**Rhodotorula toruloides RHTO_00373 – L-xylulose reductase**

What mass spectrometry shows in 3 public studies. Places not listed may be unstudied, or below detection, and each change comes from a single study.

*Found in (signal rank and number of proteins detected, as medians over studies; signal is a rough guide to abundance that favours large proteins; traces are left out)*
- cultured cells; rank 490 of 2800 (3 studies, 6 to 590)

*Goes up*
- Rhodotorula toruloides CBS 14 cells grown in batch bioreactor cultures under nitrogen limitation | xylose vs glucose as sole carbon source | 13-fold (n=3)
- Rhodotorula toruloides cells grown on xylose in batch bioreactors | adapted strain with 20 mmol/L H2O2 (171 h) vs parental strain without H2O2 (168 h), both in late stationary phase | 1.5-fold (n=3)
- Rhodotorula toruloides CCT 7815 cells grown in batch bioreactors in chemically defined mineral medium | xylose vs glucose as carbon source, exponential phase | 24-fold (n=2)

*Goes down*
- Rhodotorula toruloides cells grown on xylose in batch bioreactors | 120 h stationary phase vs 48 h exponential phase | 2.7-fold (n=3)
- Rhodotorula toruloides cells grown on xylose in batch bioreactors | 168 h late stationary phase vs 48 h exponential phase | 3.7-fold (n=3)